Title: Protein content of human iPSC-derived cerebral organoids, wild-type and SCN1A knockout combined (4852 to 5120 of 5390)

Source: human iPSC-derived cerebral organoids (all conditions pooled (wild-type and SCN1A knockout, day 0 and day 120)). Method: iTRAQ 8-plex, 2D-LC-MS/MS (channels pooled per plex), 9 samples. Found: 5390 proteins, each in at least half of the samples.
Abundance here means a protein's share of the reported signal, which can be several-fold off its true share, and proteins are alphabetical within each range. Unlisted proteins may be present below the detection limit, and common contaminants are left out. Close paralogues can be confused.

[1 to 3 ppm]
ACBD5 (Acyl-CoA-binding domain-containing protein 5)
ACTR5 (Actin-related protein 5)
ACYP2 (Acylphosphatase-2)
ADGRG2 (Adhesion G-protein coupled receptor G2)
ADGRL2 (Latrophilin-2)
AKR1C2 (Aldo-keto reductase family 1 member C2)
AMDHD2 (N-acetylglucosamine-6-phosphate deacetylase)
ANAPC2 (Anaphase-promoting complex subunit 2)
ANKRD50 (Ankyrin repeat domain-containing protein 50)
APBA1 (Amyloid-beta A4 precursor protein-binding family A member 1)
APC (Adenomatous polyposis coli protein)
ARHGAP23 (Rho GTPase-activating protein 23)
ARHGEF18 (Rho guanine nucleotide exchange factor 18)
ARMH3 (Armadillo-like helical domain-containing protein 3)
ASCC1 (Activating signal cointegrator 1 complex subunit 1)
ASCC2 (Activating signal cointegrator 1 complex subunit 2)
ATG16L1 (Autophagy-related protein 16-1)
ATP2B3 (Plasma membrane calcium-transporting ATPase 3)
B3GNT7 (UDP-GlcNAc:betaGal beta-1,3-N-acetylglucosaminyltransferase 7)
BAG4 (BAG family molecular chaperone regulator 4)
BAK1 (Bcl-2 homologous antagonist/killer)
BAZ1A (Bromodomain adjacent to zinc finger domain protein 1A)
BAZ2A (Bromodomain adjacent to zinc finger domain protein 2A)
BCHE (Cholinesterase)
BCL7B (B-cell CLL/lymphoma 7 protein family member B)
BRAF (Serine/threonine-protein kinase B-raf)
C6orf132 (Uncharacterized protein C6orf132)
CAMKK2 (Calcium/calmodulin-dependent protein kinase kinase 2)
CAND2 (Cullin-associated NEDD8-dissociated protein 2)
CBX2 (Chromobox protein homolog 2)
CCNL1 (Cyclin-L1)
CDC27 (Cell division cycle protein 27 homolog)
CDH17 (Cadherin-17)
CDK18 (Cyclin-dependent kinase 18)
CDK7 (Cyclin-dependent kinase 7)
CDYL/CDY1/CDY2A (Chromodomain Y-like protein)
CELSR2 (Cadherin EGF LAG seven-pass G-type receptor 2)
CEMIP2 (Cell surface hyaluronidase CEMIP2)
CEPT1 (Choline/ethanolaminephosphotransferase 1)
CHD1L (Chromodomain-helicase-DNA-binding protein 1-like)
CHD8 (Chromodomain-helicase-DNA-binding protein 8)
CHDH (Choline dehydrogenase, mitochondrial)
CHKB (Choline/ethanolamine kinase)
CIT (Citron Rho-interacting kinase)
CNNM3 (Metal transporter CNNM3)
COG5 (Conserved oligomeric Golgi complex subunit 5)
COMMD2 (COMM domain-containing protein 2)
COQ7 (NADPH-dependent 3-demethoxyubiquinone 3-hydroxylase, mitochondrial)
CPEB2/CPEB3 (Cytoplasmic polyadenylation element-binding protein 2)
CREBBP (CREB-binding protein)
CTSH (Pro-cathepsin H)
CUX1 (Protein CASP)
DENND4C (DENN domain-containing protein 4C)
DGKZ (Diacylglycerol kinase zeta)
DHRS11 (Dehydrogenase/reductase SDR family member 11)
DHX8 (ATP-dependent RNA helicase DHX8)
DLG5 (Disks large homolog 5)
DMAC2 (Distal membrane-arm assembly complex protein 2)
DOCK11 (Dedicator of cytokinesis protein 11)
DSCC1 (Sister chromatid cohesion protein DCC1)
ECT2 (Protein ECT2)
EIPR1 (EARP and GARP complex-interacting protein 1)
ELOVL5 (Very long chain fatty acid elongase 5)
FAAP100 (Fanconi anemia core complex-associated protein 100)
FAM114A1 (Protein NOXP20)
FAM91A1 (Protein FAM91A1)
FCSK (L-fucose kinase)
FDX1 (Adrenodoxin, mitochondrial)
FGF13 (Fibroblast growth factor 13)
FNBP4 (Formin-binding protein 4)
FOXO1 (Forkhead box protein O1)
FPGS (Folylpolyglutamate synthase, mitochondrial)
FUNDC2 (FUN14 domain-containing protein 2)
GAS7 (Growth arrest-specific protein 7)
GEMIN2 (Gem-associated protein 2)
GINS1 (DNA replication complex GINS protein PSF1)
GLE1 (mRNA export factor GLE1)
GNA12 (Guanine nucleotide-binding protein subunit alpha-12)
GOLPH3L (Golgi phosphoprotein 3-like)
GPN1 (GPN-loop GTPase 1)
GSTA1/GSTA2 (Glutathione S-transferase A1)
HAUS4 (HAUS augmin-like complex subunit 4)
HPDL (4-hydroxyphenylpyruvate dioxygenase-like protein)
HTRA3 (Serine protease HTRA3)
ICAM5 (Intercellular adhesion molecule 5)
IFT20 (Intraflagellar transport protein 20 homolog)
IMPDH1 (Inosine-5'-monophosphate dehydrogenase 1)
INTS10 (Integrator complex subunit 10)
INTS11 (Integrator complex subunit 11)
INTS2 (Integrator complex subunit 2)
INTS4 (Integrator complex subunit 4)
INTS5 (Integrator complex subunit 5)
INTS6 (Integrator complex subunit 6)
ISY1 (Pre-mRNA-splicing factor ISY1 homolog)
ITGA5 (Integrin alpha-5)
KATNAL1 (Katanin p60 ATPase-containing subunit A-like 1)
KDM3A (Lysine-specific demethylase 3A)
KIAA1143 (Uncharacterized protein KIAA1143)
KIF1C (Kinesin-like protein KIF1C)
KIF4A/KIF4B (Chromosome-associated kinesin KIF4A)
LAMA1 (Laminin subunit alpha-1)
LAPTM4A (Lysosomal-associated transmembrane protein 4A)
LENG8 (Leukocyte receptor cluster member 8)
LGI1 (Leucine-rich glioma-inactivated protein 1)
LMCD1 (LIM and cysteine-rich domains protein 1)
LPCAT4 (Lysophospholipid acyltransferase LPCAT4)
LRCH2 (Leucine-rich repeat and calponin homology domain-containing protein 2)
LRRFIP2 (Leucine-rich repeat flightless-interacting protein 2)
MAP2K3 (Dual specificity mitogen-activated protein kinase kinase 3)
MAP2K7 (Dual specificity mitogen-activated protein kinase kinase 7)
MAPK10 (Mitogen-activated protein kinase 10)
MAU2 (MAU2 chromatid cohesion factor homolog)
MCM3AP (Germinal-center associated nuclear protein)
MEA1 (Male-enhanced antigen 1)
MED14 (Mediator of RNA polymerase II transcription subunit 14)
MED8 (Mediator of RNA polymerase II transcription subunit 8)
METTL14 (N(6)-adenosine-methyltransferase non-catalytic subunit METTL14)
METTL9 (Protein-L-histidine N-pros-methyltransferase)
MGA (MAX gene-associated protein)
MGAT1 (Alpha-1,3-mannosyl-glycoprotein 2-beta-N-acetylglucosaminyltransferase)
MIA2 (Melanoma inhibitory activity protein 2)
MLLT1 (Protein ENL)
MOCS3 (Adenylyltransferase and sulfurtransferase MOCS3)
MORC3 (MORC family CW-type zinc finger protein 3)
MORF4L1 (Mortality factor 4-like protein 1)
MOXD1 (DBH-like monooxygenase protein 1)
MPHOSPH6 (M-phase phosphoprotein 6)
MRAS (Ras-related protein M-Ras)
MRPS33 (Small ribosomal subunit protein mS33)
MSTO1 (Protein misato homolog 1)
MTMR12 (Myotubularin-related protein 12)
MTMR6 (Phosphatidylinositol-3,5-bisphosphate 3-phosphatase MTMR6)
MTSS2 (Protein MTSS 2)
NAA16 (N-alpha-acetyltransferase 16, NatA auxiliary subunit)
NCAPG2 (Condensin-2 complex subunit G2)
NCOR2 (Nuclear receptor corepressor 2)
NDUFAF1 (Complex I intermediate-associated protein 30, mitochondrial)
NF2 (Merlin)
NHEJ1 (Non-homologous end-joining factor 1)
NHERF2 (Na(+)/H(+) exchange regulatory cofactor NHE-RF2)
NIBAN1 (Protein Niban 1)
NLGN3 (Neuroligin-3)
NME7 (Nucleoside diphosphate kinase homolog 7)
NOPCHAP1 (NOP protein chaperone 1)
NRBP2 (Nuclear receptor-binding protein 2)
NUS1 (Dehydrodolichyl diphosphate synthase complex subunit NUS1)
OAF (Out at first protein homolog)
OCLN (Occludin)
OLFM2 (Noelin-2)
OPA3 (Optic atrophy 3 protein)
OSGEP (tRNA N6-adenosine threonylcarbamoyltransferase)
P3H3 (Prolyl 3-hydroxylase 3)
PAK5 (Serine/threonine-protein kinase PAK 5)
PANK2 (Pantothenate kinase 2, mitochondrial)
PDCL (Phosducin-like protein)
PDRG1 (p53 and DNA damage-regulated protein 1)
PGS1 (CDP-diacylglycerol--glycerol-3-phosphate 3-phosphatidyltransferase, mitochondrial)
PHYH (Phytanoyl-CoA dioxygenase, peroxisomal)
PIKFYVE (1-phosphatidylinositol 3-phosphate 5-kinase)
PINX1 (PIN2/TERF1-interacting telomerase inhibitor 1)
PLA2G15 (Lysosomal phospholipase A and acyltransferase)
PLCL2 (Inactive phospholipase C-like protein 2)
PMM1 (Phosphomannomutase 1)
POLR3F (DNA-directed RNA polymerase III subunit RPC6)
POP7 (Ribonuclease P protein subunit p20)
PPM1H (Protein phosphatase 1H)
PPP2R2D (Serine/threonine-protein phosphatase 2A 55 kDa regulatory subunit B delta isoform)
PPP4R3B (Serine/threonine-protein phosphatase 4 regulatory subunit 3B)
PRKAR1B (cAMP-dependent protein kinase type I-beta regulatory subunit)
PSMG4 (Proteasome assembly chaperone 4)
PTPRA (Receptor-type tyrosine-protein phosphatase alpha)
PTPRD (Receptor-type tyrosine-protein phosphatase delta)
PVR (Poliovirus receptor)
PWWP2A (PWWP domain-containing protein 2A)
RABEP2 (Rab GTPase-binding effector protein 2)
RAPGEF1 (Rap guanine nucleotide exchange factor 1)
RARS2 (Probable arginine--tRNA ligase, mitochondrial)
RBBP6 (E3 ubiquitin-protein ligase RBBP6)
RCAN1 (Calcipressin-1)
RCOR3 (REST corepressor 3)
RIGI (Antiviral innate immune response receptor RIG-I)
RINT1 (RAD50-interacting protein 1)
RIOX2 (Ribosomal oxygenase 2)
RMC1 (Regulator of MON1-CCZ1 complex)
RNF181 (E3 ubiquitin-protein ligase RNF181)
ROR1 (Inactive tyrosine-protein kinase transmembrane receptor ROR1)
RRP36 (Ribosomal RNA processing protein 36 homolog)
RSBN1 (Lysine-specific demethylase 9)
RWDD1 (RWD domain-containing protein 1)
SCRN3 (Secernin-3)
SCUBE1/SCUBE2 (Signal peptide, CUB and EGF-like domain-containing protein 1)
SDSL (Serine dehydratase-like)
SELENOW (Selenoprotein W)
SENP8 (Sentrin-specific protease 8)
SERPINI1 (Neuroserpin)
SFSWAP (Splicing factor, suppressor of white-apricot homolog)
SGTB (Small glutamine-rich tetratricopeptide repeat-containing protein beta)
SHMT1 (Serine hydroxymethyltransferase, cytosolic)
SKP2 (S-phase kinase-associated protein 2)
SLC25A25 (Mitochondrial adenyl nucleotide antiporter SLC25A25)
SLC27A2 (Long-chain fatty acid transport protein 2)
SLC39A6 (Zinc transporter ZIP6)
SLC39A7 (Zinc transporter SLC39A7)
SLC8A2 (Sodium/calcium exchanger 2)
SNX17 (Sorting nexin-17)
SNX24 (Sorting nexin-24)
SPARCL1 (SPARC-like protein 1)
SPATA20 (Spermatogenesis-associated protein 20)
SRGAP1 (SLIT-ROBO Rho GTPase-activating protein 1)
STK11 (Serine/threonine-protein kinase STK11)
STMN4 (Stathmin-4)
SURF1 (Surfeit locus protein 1)
SUZ12 (Polycomb protein SUZ12)
SYT6 (Synaptotagmin-6)
TAF5 (Transcription initiation factor TFIID subunit 5)
TCF12 (Transcription factor 12)
TENM1 (Teneurin-1)
TGS1 (Trimethylguanosine synthase)
TIMP2 (Metalloproteinase inhibitor 2)
TIMP3 (Metalloproteinase inhibitor 3)
TMCC1 (Transmembrane and coiled-coil domains protein 1)
TNRC6B (Trinucleotide repeat-containing gene 6B protein)
TOE1 (Target of EGR1 protein 1)
TOMM40L (Mitochondrial import receptor subunit TOM40B)
TOMM7 (Mitochondrial import receptor subunit TOM7 homolog)
TP53RK (EKC/KEOPS complex subunit TP53RK)
TPD52L1 (Tumor protein D53)
TRAFD1 (TRAF-type zinc finger domain-containing protein 1)
TRAPPC2/TRAPPC2B (Trafficking protein particle complex subunit 2)
TRH (Pro-thyrotropin-releasing hormone)
TRIM21 (E3 ubiquitin-protein ligase TRIM21)
TRIM56 (E3 ubiquitin-protein ligase TRIM56)
TTC4 (Tetratricopeptide repeat protein 4)
UBE2Q1 (Ubiquitin-conjugating enzyme E2 Q1)
UBL7 (Ubiquitin-like protein 7)
UBR3 (E3 ubiquitin-protein ligase UBR3)
USP19 (Ubiquitin carboxyl-terminal hydrolase 19)
VARS2 (Valine--tRNA ligase, mitochondrial)
VMA22 (Vacuolar ATPase assembly protein VMA22)
VPS37A (Vacuolar protein sorting-associated protein 37A)
WASHC3 (WASH complex subunit 3)
WDCP (WD repeat and coiled-coil-containing protein)
WDFY3 (WD repeat and FYVE domain-containing protein 3)
WIPF2 (WAS/WASL-interacting protein family member 2)
YIPF3 (Protein YIPF3)
ZFAND1 (AN1-type zinc finger protein 1)
ZFP91 (E3 ubiquitin-protein ligase ZFP91)
ZFYVE26 (Zinc finger FYVE domain-containing protein 26)
ZNF346 (Zinc finger protein 346)
ZNF451 (E3 SUMO-protein ligase ZNF451)
ZNF512 (Zinc finger protein 512)
ZNF598 (E3 ubiquitin-protein ligase ZNF598)
ZNF888 (Zinc finger protein 888)

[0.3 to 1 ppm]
ADAP1 (Arf-GAP with dual PH domain-containing protein 1)
CCNH (Cyclin-H)
CTTNBP2 (Cortactin-binding protein 2)
CYP20A1 (Cytochrome P450 20A1)
EPS8 (Epidermal growth factor receptor kinase substrate 8)
HSCB (Iron-sulfur cluster co-chaperone protein HscB)
IKBKB (Inhibitor of nuclear factor kappa-B kinase subunit beta)
JMJD7 (Bifunctional peptidase and (3S)-lysyl hydroxylase JMJD7)
OTUD4 (OTU domain-containing protein 4)
PLCL1 (Inactive phospholipase C-like protein 1)
POLD3 (DNA polymerase delta subunit 3)
RASAL2 (Ras GTPase-activating protein nGAP)
RPIA (Ribose-5-phosphate isomerase)
SLC4A10 (Sodium-driven chloride bicarbonate exchanger)
SPR (Sepiapterin reductase)
TMEM94 (Transmembrane protein 94)